Equus caballus dimethylargininase (DDAH1)

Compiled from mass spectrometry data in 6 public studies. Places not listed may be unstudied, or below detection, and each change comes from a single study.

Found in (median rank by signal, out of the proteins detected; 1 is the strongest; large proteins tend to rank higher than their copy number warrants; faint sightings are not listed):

left ventricle | no. 240 of 3600 (2 studies, 180 to 310)
articular cartilage | no. 270 of 3000 (1 study)
right ventricle | no. 360 of 4600 (1 study)
right atrium | no. 420 of 3900 (2 studies, 380 to 470)
left atrium | no. 510 of 3100 (3 studies, 400 to 580)
myofibroblasts | no. 570 of 3200 (1 study)
deep digital flexor tendon | no. 1600 of 3900 (1 study)
superficial digital flexor tendon | no. 1900 of 4600 (1 study)
common digital extensor tendon | no. 2100 of 3800 (1 study)

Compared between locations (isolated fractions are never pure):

deep digital flexor tendon vs common digital extensor tendon — Equus caballus — 1.5-fold higher (n=19)